Title: Small molecules in a commercial cow's milk yogurt (Oikos brand)

This yogurt is a commercial cow's milk product sold under the Oikos brand. Samples were extracted in ethanol and run on reverse-phase liquid chromatography coupled to tandem mass spectrometry in positive mode. Names come from matching fragment spectra to libraries, which captures only a handful of compounds.

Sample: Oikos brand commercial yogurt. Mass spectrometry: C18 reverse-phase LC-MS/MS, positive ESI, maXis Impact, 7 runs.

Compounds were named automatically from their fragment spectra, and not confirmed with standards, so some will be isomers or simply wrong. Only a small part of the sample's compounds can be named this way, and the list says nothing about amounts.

• Lumichrome  found in 7 of 7 runs
• Tetrahydroharman-3-carboxylic acid  found in 7 of 7 runs
• Tryptophan  found in 7 of 7 runs
• Glycerophosphocholine  found in 6 of 7 runs
• Pantothenic acid  found in 3 of 7 runs
• Riboflavin  found in 3 of 7 runs
• 1-beta-D-Glucopyranosyl-tryptophan  found in 2 of 7 runs
• Phenylalanine  found in 2 of 7 runs

Riboflavin and its photoproduct lumichrome, pantothenic acid and glycerophosphocholine are typical milk constituents. Tetrahydroharman-3-carboxylic acid is a beta-carboline that forms when tryptophan reacts with aldehydes such as acetaldehyde, a flavour compound made by yogurt bacteria.